# Cricetulus griseus I79_005639 (DNA mismatch repair protein) [G3H5Q3]

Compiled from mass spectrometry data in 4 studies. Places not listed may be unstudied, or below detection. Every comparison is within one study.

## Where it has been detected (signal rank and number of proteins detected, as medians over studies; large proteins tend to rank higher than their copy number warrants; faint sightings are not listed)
CHO-K1 cells	no. 1000 of 4400 (3 studies, 740 to 2000)
CHO-K1GS cells	no. 1600 of 4700 (1 study)
V79 cells	no. 1500 of 2200 (1 study)